Title: NAXD (ATP-dependent (S)-NAD(P)H-hydrate dehydratase), Bos taurus [E1BNQ4]

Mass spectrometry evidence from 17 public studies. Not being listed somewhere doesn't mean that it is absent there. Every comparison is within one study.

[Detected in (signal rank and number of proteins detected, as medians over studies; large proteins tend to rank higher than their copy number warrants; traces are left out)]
- 4-6 cell embryo; rank 480 of 1600 (1 study)
- arcuate nucleus; rank 790 of 4300 (1 study)
- liver; rank 340 of 720 (1 study)
- kidney; rank 990 of 5200 (1 study)
- embryo; rank 620 of 1700 (1 study)
- 8-12 cell embryo; rank 600 of 1600 (1 study)
- rumen epithelium; rank 870 of 3000 (1 study)
- anterior pituitary; rank 980 of 3800 (1 study)
- sperm; rank 760 of 1700 (3 studies, 680 to 800)
- submandibular gland; rank 1200 of 3100 (1 study)
- testis; rank 1600 of 4400 (1 study)
- blastocyst; rank 1100 of 2000 (1 study)
- MDBK cells; rank 1800 of 3100 (1 study)
- MDBK cells (Bos taurus with Caprine alphaherpesvirus 1); rank 1800 of 3100 (1 study)
- granulosa cells; rank 2300 of 4100 (1 study)
- myoblasts; rank 2500 of 4800 (1 study)

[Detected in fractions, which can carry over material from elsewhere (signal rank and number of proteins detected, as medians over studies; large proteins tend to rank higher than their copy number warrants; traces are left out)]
- heart, mitochondria; rank 720 of 3500 (1 study)

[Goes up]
- conventional differentiation medium vs undifferentiated myoblasts in myoblast medium [primary bovine myoblast lines derived from skeletal muscle and expanded in culture]: 1.7-fold (n=2)

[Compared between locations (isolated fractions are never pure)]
- outer cortex region 2 vs inner cortex [insoluble fraction of lens cortex fiber cells from bovine lenses]: 2.7-fold lower (n=4)